**CFP Properdin, Macaca mulatta**

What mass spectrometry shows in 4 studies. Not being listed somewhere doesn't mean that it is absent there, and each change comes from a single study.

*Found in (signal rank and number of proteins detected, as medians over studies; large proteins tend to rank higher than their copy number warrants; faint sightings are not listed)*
- cerebrospinal fluid — rank 260 of 750 (1 study)
- aortic arch — rank 1700 of 4800 (1 study)
- femoral vein — rank 2200 of 3300 (1 study)
- femoral artery — rank 2400 of 3500 (1 study)
- spleen — rank 3400 of 6400 (1 study)
- liver — rank 3200 of 4900 (1 study)
- adrenal gland — rank 4500 of 7100 (1 study)

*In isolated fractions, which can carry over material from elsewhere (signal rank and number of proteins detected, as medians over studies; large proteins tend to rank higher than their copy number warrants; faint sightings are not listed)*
- blood plasma, depleted of abundant proteins — rank 81 of 300 (1 study)

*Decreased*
- gestation day 110 vs day 85 — albumin-depleted amniotic fluid from pregnant rhesus macaques — 2-fold (n=7)
- gestation day 135 vs day 85 — albumin-depleted amniotic fluid from pregnant rhesus macaques — 2.2-fold (n=7)